**Leucine-rich repeat-containing protein 14 (Lrrc14) in Mus musculus [Q8VC16]**

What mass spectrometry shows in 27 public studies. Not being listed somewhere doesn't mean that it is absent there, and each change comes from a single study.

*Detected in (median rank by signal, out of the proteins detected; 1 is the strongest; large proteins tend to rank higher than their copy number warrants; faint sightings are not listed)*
* primary neurons — no. 1500 of 9200 (1 study)
* IMG microglial cells — no. 2100 of 8100 (1 study)
* Hepa 1-6 cells — no. 2300 of 7800 (1 study)
* NSC-34 cells — no. 2500 of 6300 (1 study)
* cortical astrocytes — no. 3100 of 6500 (1 study)
* N9 microglia — no. 3200 of 6300 (1 study)
* spinal cord macrophages — no. 3800 of 8400 (1 study)
* subcutaneous adipose tissue — no. 3900 of 8700 (1 study)
* visceral adipose tissue — no. 4000 of 8700 (1 study)
* microglia — no. 3800 of 7400 (1 study)
* embryo head — no. 3900 of 7400 (1 study)
* embryonic fibroblasts — no. 4200 of 8000 (2 studies, 3600 to 4900)
* CD8+ T cells — no. 4000 of 6700 (2 studies, 2900 to 5000)
* MIN6 cells — no. 4400 of 8300 (1 study)
* cytotoxic T cells — no. 3500 of 5000 (1 study)
* hippocampus — no. 4100 of 6800 (1 study)
* brown adipose tissue — no. 4500 of 7900 (1 study)
* MH22a cells — no. 4000 of 6300 (1 study)
* cortex — no. 4200 of 6700 (1 study)
* Th2 cells — no. 4400 of 7200 (1 study)
* round spermatids — no. 4400 of 7000 (1 study)
* testis — no. 4900 of 8400 (3 studies, 4700 to 4900)
* B16-F10 cells — no. 4700 of 7400 (1 study)
* striatum — no. 5900 of 8800 (1 study)

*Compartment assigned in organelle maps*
* cytoplasm — liver

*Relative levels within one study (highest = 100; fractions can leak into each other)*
* fractions of neural stem cells: cytosol 100, whole 58, nucleus 20

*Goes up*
* LPS + IL-4 stimulation vs naive, in primary B cells from mouse lymph nodes, activated in culture: 7.3× (n=3)
* anti-IgM + anti-CD40 (40 h) vs naive, in B cells purified from lymph nodes of adult C57BL/6 mice: 1.6× (n=3)
* postnatal day 15 vs day 10, in oocytes isolated from mouse ovaries: 1.9× (n=6)
* early pachytene vs zygotene spermatocytes, in sorted male germ cells from mouse testis: 2.1× (n=3)

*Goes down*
* Myc knockout vs control, in splenic follicular B cells from mice, sorted and activated in culture with anti-IgM and IL-4 for 24 h: 1.9× (n=3)
* young plasma sEV injection vs PBS injection, in spleen of 21-month-old male C57BL/6J mice: 1.4× (n=4)

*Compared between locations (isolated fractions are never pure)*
* nucleus vs cytosol, in mouse neural stem cells: 5.1× lower (n=4)